## Rreb1, Ras-responsive element-binding protein 1, Mus musculus

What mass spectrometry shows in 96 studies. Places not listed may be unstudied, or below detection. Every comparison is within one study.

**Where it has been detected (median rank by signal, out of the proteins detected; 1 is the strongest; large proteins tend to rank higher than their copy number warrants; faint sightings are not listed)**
• intestinal crypts	no. 760 of 4100 (1 study)
• colon epithelium (Mus musculus with Citrobacter rodentium)	no. 1100 of 6300 (1 study)
• blood progenitor cells	no. 1500 of 8300 (1 study)
• colon epithelial cells	no. 1900 of 6800 (3 studies, 1700 to 3200)
• preCFU-E bone marrow progenitors	no. 1700 of 4400 (1 study)
• peritoneal mast cells	no. 1900 of 4700 (1 study)
• MutuDC cells	no. 2300 of 6400 (1 study)
• preMegE bone marrow progenitors	no. 1800 of 4200 (1 study)
• E0771 cells	no. 2300 of 6000 (1 study)
• blastocyst	no. 2200 of 4400 (3 studies, 2000 to 2400)
• hepatoma cells	no. 3100 of 8600 (1 study)
• brain endothelial cells	no. 3100 of 7200 (1 study)
• posterior presomitic mesoderm	no. 3400 of 7800 (1 study)
• microglia	no. 3200 of 6700 (4 studies, 2500 to 3900)
• naive CD4+ T cells	no. 2700 of 4500 (1 study)
• leukemia stem cells	no. 3200 of 6100 (2 studies, 2200 to 4200)
• ML-1 cells	no. 3500 of 7000 (1 study)
• somites	no. 3700 of 7800 (1 study)
• embryonic stem cells	no. 3500 of 7000 (8 studies, middle half 3200 to 3800)
• anterior presomitic mesoderm	no. 3800 of 7800 (1 study)
• colon	no. 4000 of 8700 (2 studies, 1900 to 6200)
• heart	no. 3000 of 4900 (1 study)
• bone marrow-derived macrophages	no. 3900 of 8000 (2 studies, 3700 to 4000)
• AML cells	no. 3300 of 5600 (1 study)
• CGR8 cells	no. 3500 of 6000 (1 study)
• bone marrow inflammatory monocytes	no. 3700 of 6700 (1 study)
• embryo head	no. 4100 of 7400 (1 study)
• spleen	no. 4000 of 7100 (2 studies, 3400 to 4700)
• liver	no. 4200 of 7300 (11 studies, middle half 3600 to 5100)
• intestinal epithelial cells	no. 4300 of 7300 (1 study)
• mast cells	no. 4100 of 6600 (1 study)
• T cells	no. 4100 of 6100 (1 study)
• primary myoblasts	no. 4100 of 6000 (1 study)
• pluripotent stem cells	no. 4500 of 7000 (1 study)
• kidney	no. 5000 of 8700 (2 studies, 4600 to 5300)
• Th2 cells	no. 4600 of 7200 (1 study)
• glomeruli	no. 5400 of 9700 (1 study)
• CD8+ T cells	no. 4500 of 6700 (1 study)
• brain	no. 5700 of 11000 (1 study)
• intestine	no. 4900 of 7800 (2 studies, 4200 to 5600)
• muscle stem cells	no. 4700 of 6900 (1 study)
• CD4+ T cells	no. 4800 of 7100 (2 studies, 4700 to 4900)
• B cells	no. 5000 of 7500 (1 study)
• C2C12 cells	no. 4900 of 7200 (1 study)
• IMG microglial cells	no. 5300 of 7700 (2 studies, 5000 to 5600)
• thymus	no. 5500 of 8000 (1 study)
• kidney glomerulus	no. 5800 of 8800 (1 study)

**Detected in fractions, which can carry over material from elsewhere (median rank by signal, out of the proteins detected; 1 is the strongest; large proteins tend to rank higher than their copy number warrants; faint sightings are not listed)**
• embryonic stem cells, nucleus	no. 790 of 3100 (1 study)
• pluripotent stem cells, chromatin	no. 1100 of 5600 (1 study)
• C2C12 cells, nucleus	no. 1500 of 5800 (1 study)
• embryonic stem cells, chromatin	no. 1700 of 6100 (2 studies, 1200 to 2200)

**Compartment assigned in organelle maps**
• nucleus	liver

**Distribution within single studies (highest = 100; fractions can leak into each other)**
• blastocyst 100, 8-cell embryo 66, morula 61, late 2-cell embryo 24, down to 4-cell embryo 19
• microglia 100, BV-2 cells 10, cultured microglia 5

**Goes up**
• mouse oocytes and preimplantation embryos; 8-cell embryo vs 4-cell embryo: 2.9× (n=3)
• B cells purified from lymph nodes of adult C57BL/6 mice; anti-CD40 + IL-4 (40 h) vs naive: 2.7× (n=3)
• B cells purified from lymph nodes of adult C57BL/6 mice; anti-IgM + IL-4 (40 h) vs naive: 3.3× (n=3)
• blastocysts from C57BL/6J female x PWK/PhJ male mice, cultured in vitro from 8-cell embryos vs full-grown oocytes of C57BL/6J female mice; blastocyst vs full-grown oocyte: quantified only in Blastocyst (n=2)
• EpCAM+ colonic epithelial cells sorted from distal colon of C57BL/6 mice; wild-type C. rodentium-attached cells (6 dpi) vs uninfected: 1.6× (n=3)
• EpCAM+ colonic epithelial cells sorted from distal colon of C57BL/6 mice; CRM12 C. rodentium-attached cells (6 dpi) vs uninfected: 1.5× (n=3)
• chromatin purified by SPACE from 46C mouse embryonic stem cells; 2i + LIF medium vs serum + LIF medium: 1.9× (n=2)
• intestinal epithelial cells isolated from the colon of mice; wild-type Citrobacter rodentium infection vs uninfected: 1.5× (n=2)
• back skin of adult mice; imiquimod with vehicle gel vs vehicle gel only: 1.6× (n=6)
• subcutaneous white adipose tissue of male C57BL/6J mice; cold (5 °C) vs thermoneutral (30 °C), 3 weeks: 4.3× (n=5)

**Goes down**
• primary B cells from mouse lymph nodes; activated vs naive: 2.6× (n=3)
• CD19+ B cells sorted from lymph nodes of adult C57BL/6 mice; LPS and IL-4 (24 h) vs naive: 1.7× (n=3)
• single pre-implantation mouse embryos; FOXO inhibitor vs none, both under mTOR inhibitor for 5 days: 1.6× (n=4)
• membrane fraction of bone marrow cells from INR leukemic mice co-cultured with bone marrow endothelial cells; Compound 27 Elovl1 inhibitor (7 days) vs vehicle: 2× (n=3)
• CD8+ T cells from wild-type mice; CD3/CD28 stimulation for 48 h vs not stimulated, Foxk1 knockout: 1.8× (n=4)
• in vitro activated cytotoxic T lymphocytes from mouse, maintained in IL-2; cycloheximide vs none, during 4.5 h anti-CD3 restimulation, wild type: 2.1× (n=4)
• mouse embryonic stem cells (E14TG2a) differentiated towards epiblast-like cells; 48 h of epiblast-like cell induction vs untreated: 6.3× (n=4)
• mouse embryonic stem cells (E14TG2a) differentiated towards epiblast-like cells; 72 h of epiblast-like cell induction vs untreated: 4.4× (n=4)
• epiblast-like cells differentiated for 48 h from mouse J1 embryonic stem cells vs naive mouse J1 embryonic stem cells cultured in 2i/LIF; epiblast-like cells (48 h differentiation) vs naive embryonic stem cells, both wild type: 3.3× (n=3)
• mini-gut organoids grown from mouse Lgr5+ intestinal stem cells in Matrigel; differentiated enterocyte-like state (Wnt inhibition with IWP-2) vs crypt-like state (Wnt stimulation with CHIR99021): 1.7× (n=3)
• mini-gut organoids grown in Matrigel from mouse Lgr5+ intestinal stem cells; differentiated (Wnt inhibition, IWP-2) vs crypt-like (Wnt stimulation, CHIR99021): 1.6× (n=3)
• cultured primary mouse mast cells; IL-4 and IL-33 vs untreated: 1.5× (n=4)
• cultured primary mouse mast cells; IgE, IL-4 and IL-33 vs untreated: 1.9× (n=4)
• MutuDC dendritic cell line from mouse; CpG vs mock: 1.7× (n=3)
• primary hepatocytes isolated from liver of adult male C57BL/6NTac mice and 2D-cultured vs liver of adult male C57BL/6NTac mice; 24 h 2D culture of primary hepatocytes vs whole liver: quantified only in Liver (n=8)

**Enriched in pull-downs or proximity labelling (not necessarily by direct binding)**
• anti-HA pull-downs from mouse B3 pre-B cells; HA-IKZF1 wild-type pull-down vs control cells pull-down: 28× (n=3)
• streptavidin pull-downs of nuclear lysates from mouse embryonic stem cells expressing BASU-tagged constructs; MBD1 MBD reader-BASU pull-down vs nuclear BASU alone: 2× (n=4)
• mitotic lysate pellet of metaphase-arrested mouse E14Tg2a embryonic stem cells; flow-sorted mitotic chromosomes vs mitotic lysate pellet: 4.5× (n=3)
• streptavidin pull-downs from mouse embryonic stem cells stably expressing BirA* fusion proteins; BirA*-LSD1 pull-down vs BirA*-NLS, before retinoic acid: 160× (n=4)
• streptavidin pull-downs from mouse embryonic stem cells stably expressing BirA* fusion proteins; BirA*-LSD1 pull-down vs BirA*-NLS, retinoic acid for 24 h: 200× (n=4)
• streptavidin pull-downs from mouse embryonic stem cells stably expressing BirA* fusion proteins; BirA*-LSD1 pull-down vs BirA*-NLS, retinoic acid for 66 h: 24× (n=4)

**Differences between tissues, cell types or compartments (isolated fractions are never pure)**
• Mus musculus nuclear extract; kidney vs liver, ZT4: 1.8× lower (n=3)
• Mus musculus nuclear extract; lung vs liver, ZT7: 3.5× lower (n=3)

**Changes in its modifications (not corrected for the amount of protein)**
• S1137 phosphorylation (Q3UH06): mouse Ba/F3 pro-B cells expressing JAK2; JAK2 V617F vs wild-type JAK2, both untreated: 1.8× higher (n=4)
• S1138 phosphorylation (Q3UH06): mouse Ba/F3 pro-B cells expressing JAK2; JAK2 V617F vs wild-type JAK2, both untreated: 2× higher (n=4)
• S1179 phosphorylation (Q3UH06): mouse 3T3-L1 adipocytes differentiated in culture; chronic insulin vs untreated, both insulin-stimulated: 2.8× lower (n=4)
• S1179 and/or S1180 phosphorylation (Q3UH06): mouse embryonic stem cells (E14TG2a) differentiated towards epiblast-like cells; 72 h of epiblast-like cell induction vs untreated: 2.4× lower (n=4)
• S1230 phosphorylation (Q3UH06): mouse Ba/F3 pro-B cells expressing JAK2; ruxolitinib and EPO vs EPO alone, wild-type JAK2: 1.8× higher (n=4)
• S1312 phosphorylation (Q3UH06): mouse embryonic stem cells grown in SILAC medium; etoposide (0.5 µM, 4 h) vs untreated: 2.9× higher (n=2)
• S1327 phosphorylation (Q3UH06): mouse Ba/F3 pro-B cells expressing JAK2; EPO vs untreated, wild-type JAK2: 2.3× lower (n=4)
• S1363 and/or S1366 phosphorylation (Q3UH06): mouse Ba/F3 pro-B cells expressing JAK2; JAK2 V617F vs wild-type JAK2, both untreated: quantified only in V617F untreated (n=4)
• S1363 and/or S1366 phosphorylation (Q3UH06): mouse Ba/F3 pro-B cells expressing JAK2 V617F; Ybx1 shRNA knockdown vs non-targeting shRNA: 1.9× higher (n=4)
• S1450 phosphorylation (Q3UH06): mouse Ba/F3 pro-B cells expressing JAK2 V617F; Ybx1 shRNA knockdown vs non-targeting shRNA: 1.7× higher (n=4)
• S1450 and/or S1452 phosphorylation (Q3UH06): mouse NMuMG mammary epithelial cells stably expressing the indicated construct; Fgfr2 lacking exon 18 vs full-length Fgfr2: quantified only in Fgfr2-FL (n=4)
• S1452 phosphorylation (Q3UH06): mouse Ba/F3 pro-B cells expressing JAK2 V617F; Ybx1 shRNA knockdown vs non-targeting shRNA: 3× lower (n=4)
• S1452 phosphorylation (Q3UH06): mouse embryonic stem cells (E14TG2a) differentiated towards epiblast-like cells; 72 h of epiblast-like cell induction vs untreated: 2.2× lower (n=4)
• S161 phosphorylation (Q3UH06): mouse 3T3-L1 adipocytes differentiated in culture; insulin (100 nM, 10 min) vs no insulin, in dexamethasone-treated cells: 1.5× higher (n=4)
• S161 phosphorylation (Q3UH06): mouse 3T3-L1 adipocytes differentiated in culture; chronic insulin vs untreated, both insulin-stimulated: 2.3× lower (n=4)
• S161 phosphorylation (Q3UH06): mouse 3T3-L1 adipocytes differentiated in culture; TNF vs untreated, both insulin-stimulated: 1.7× lower (n=4)
• S161 phosphorylation (Q3UH06): mouse Ba/F3 pro-B cells expressing JAK2; JAK2 V617F vs wild-type JAK2, both untreated: 1.7× higher (n=4)
• S161 phosphorylation (Q3UH06): mouse embryonic stem cells (E14TG2a) differentiated towards epiblast-like cells; 72 h of epiblast-like cell induction vs untreated: 2.6× lower (n=4)
• S1629 phosphorylation (Q3UH06): 3T3-L1 adipocytes differentiated in culture from fibroblasts; BCNU and auranofin (2 h) vs untreated, both without insulin: 1.8× higher (n=4)
• S1629 phosphorylation (Q3UH06): 3T3-L1 adipocytes differentiated in culture from fibroblasts; insulin stimulation vs no insulin, both untreated: 6.7× higher (n=4)
• S1629 phosphorylation (Q3UH06): mouse 3T3-L1 adipocytes differentiated in culture; insulin (100 nM, 10 min) vs no insulin, in control cells: 10× higher (n=6)
• S1629 phosphorylation (Q3UH06): mouse 3T3-L1 adipocytes differentiated in culture; insulin (100 nM, 10 min) vs no insulin, in dexamethasone-treated cells: 5.1× higher (n=4)
• S1629 phosphorylation (Q3UH06): mouse 3T3-L1 adipocytes differentiated in culture; insulin (100 nM, 10 min) vs no insulin, in MPQ-treated cells: 8.4× higher (n=4)
• S1629 phosphorylation (Q3UH06): mouse 3T3-L1 adipocytes differentiated in culture; insulin (100 nM, 10 min) vs no insulin, in antimycin A-treated cells: 6.8× higher (n=4)
• S1629 phosphorylation (Q3UH06): mouse 3T3-L1 adipocytes differentiated in culture; chronic insulin vs untreated, both insulin-stimulated: 1.8× lower (n=4)
• S1629 phosphorylation (Q3UH06): mouse embryonic stem cells (E14TG2a) differentiated towards epiblast-like cells; 5 min of epiblast-like cell induction vs untreated: 6.8× higher (n=4)
• S1667 phosphorylation (Q3UH06): mouse Ba/F3 pro-B cells expressing JAK2; JAK2 V617F vs wild-type JAK2, both untreated: 1.8× higher (n=4)
• S1667 phosphorylation (Q3UH06): mouse embryonic stem cells (E14TG2a) differentiated towards epiblast-like cells; 72 h of epiblast-like cell induction vs untreated: 2.3× lower (n=4)
• S175 phosphorylation (Q3UH06): 3T3-L1 adipocytes differentiated in culture from fibroblasts; insulin stimulation vs no insulin, both untreated: 2.3× higher (n=4)
• S175 phosphorylation (Q3UH06): mouse 3T3-L1 adipocytes differentiated in culture; insulin (100 nM, 10 min) vs no insulin, in control cells: 3.8× higher (n=6)
• S175 phosphorylation (Q3UH06): mouse 3T3-L1 adipocytes differentiated in culture; insulin (100 nM, 10 min) vs no insulin, in dexamethasone-treated cells: 2.2× higher (n=4)
• S175 phosphorylation (Q3UH06): mouse 3T3-L1 adipocytes differentiated in culture; insulin (100 nM, 10 min) vs no insulin, in TNF-treated cells: 3× higher (n=4)
• S175 phosphorylation (Q3UH06): mouse 3T3-L1 adipocytes differentiated in culture; insulin (100 nM, 10 min) vs no insulin, in MPQ-treated cells: 4× higher (n=4); this study has 4 more such comparisons
• S175 phosphorylation (Q3UH06): mouse Ba/F3 pro-B cells expressing JAK2; ruxolitinib and EPO vs EPO alone, wild-type JAK2: 2.3× lower (n=4)
• S175 phosphorylation (Q3UH06): mouse Ba/F3 cells expressing FLT3-ITD with the insertion in the juxtamembrane domain; quizartinib (24 h) vs untreated: 1.8× lower (n=4)
• S175 phosphorylation (Q3UH06): quiescent primary lung fibroblasts from mice, grown to confluence in culture; 32 °C vs 37 °C, both in 350 mOsm/l medium: 1.5× lower (n=2)
• S42 phosphorylation (Q3UH06): mouse 3T3-L1 adipocytes differentiated in culture; insulin (100 nM, 10 min) vs no insulin, in control cells: 3.3× higher (n=6)
• S42 phosphorylation (Q3UH06): mouse 3T3-L1 adipocytes differentiated in culture; insulin (100 nM, 10 min) vs no insulin, in dexamethasone-treated cells: 5.5× higher (n=4)
• S42 phosphorylation (Q3UH06): mouse 3T3-L1 adipocytes differentiated in culture; insulin (100 nM, 10 min) vs no insulin, in MPQ-treated cells: 4.4× higher (n=4)
• S42 phosphorylation (Q3UH06): mouse 3T3-L1 adipocytes differentiated in culture; chronic insulin vs untreated, both insulin-stimulated: 6.9× lower (n=4)
• S970 phosphorylation (Q3UH06): mouse 3T3-L1 adipocytes differentiated in culture; chronic insulin vs untreated, both insulin-stimulated: 1.5× lower (n=4)
• S970 phosphorylation (Q3UH06): mouse 3T3-L1 adipocytes differentiated in culture; TNF vs untreated, both insulin-stimulated: 1.8× lower (n=4)